Macaca fascicularis HADHB – Trifunctional enzyme subunit beta, mitochondrial

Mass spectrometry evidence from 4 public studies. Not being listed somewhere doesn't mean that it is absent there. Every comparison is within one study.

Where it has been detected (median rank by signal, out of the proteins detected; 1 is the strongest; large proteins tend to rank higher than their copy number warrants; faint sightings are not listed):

• liver | #160 of 4300 (1 study)
• sperm | #130 of 1500 (1 study)
• spinal cord | #670 of 5200 (1 study)
• cerebral cortex | #820 of 5300 (1 study)

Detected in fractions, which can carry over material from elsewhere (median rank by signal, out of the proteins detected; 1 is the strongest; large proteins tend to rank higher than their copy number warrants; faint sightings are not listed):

• cerebral cortex, synaptosomes | #390 of 7900 (1 study)